SDHB (Succinate dehydrogenase [ubiquinone] iron-sulfur subunit, mitochondrial) in Macaca mulatta [A0A1D5QLV3]

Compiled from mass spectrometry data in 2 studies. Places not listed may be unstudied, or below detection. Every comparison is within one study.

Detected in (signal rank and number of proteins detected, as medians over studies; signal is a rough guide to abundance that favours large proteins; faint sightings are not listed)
heart [rank 200 of 3300 (1 study)]
kidney [rank 320 of 5900 (1 study)]
liver [rank 320 of 4900 (1 study)]
thymus [rank 470 of 6800 (1 study)]
duodenum [rank 470 of 5900 (1 study)]
adrenal gland [rank 590 of 7100 (1 study)]
skeletal muscle [rank 320 of 2000 (1 study)]
supramarginal gyrus [rank 670 of 6200 (1 study)]
superior temporal gyrus [rank 670 of 6000 (1 study)]
hypothalamus [rank 700 of 6100 (1 study)]
pancreas [rank 650 of 5300 (1 study)]
stomach [rank 740 of 6600 (1 study)]
frontal pole [rank 710 of 6000 (1 study)]
facial skin [rank 590 of 3400 (1 study)]
fallopian tube [rank 810 of 6400 (1 study)]
skin of back [rank 740 of 5300 (1 study)]
spleen [rank 830 of 6400 (1 study)]
pituitary gland [rank 940 of 7200 (1 study)]
cecum [rank 890 of 6500 (1 study)]
hippocampus [rank 850 of 5800 (1 study)]
carotid artery [rank 760 of 4500 (1 study)]
femoral vein [rank 680 of 3300 (1 study)]
thyroid gland [rank 840 of 5000 (1 study)]
ileocecum [rank 910 of 5300 (1 study)]
femoral artery [rank 780 of 3500 (1 study)]
primary visual cortex [rank 580 of 1200 (1 study)]
ovary [rank 1100 of 4400 (1 study)]
uterus [rank 1200 of 4800 (1 study)]
entorhinal cortex [rank 650 of 1300 (1 study)]
dorsolateral prefrontal cortex [rank 610 of 1100 (1 study)]
lung [rank 1500 of 6200 (1 study)]
aortic arch [rank 1600 of 4800 (1 study)]